# EGM_11622, Major vault protein in Macaca fascicularis

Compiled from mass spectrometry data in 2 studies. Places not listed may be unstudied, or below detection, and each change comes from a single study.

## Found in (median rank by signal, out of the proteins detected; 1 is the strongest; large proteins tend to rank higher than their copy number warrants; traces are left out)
- spinal cord | no. 900 of 5200 (1 study)
- liver | no. 1200 of 4300 (1 study)
- cerebral cortex | no. 1800 of 5300 (1 study)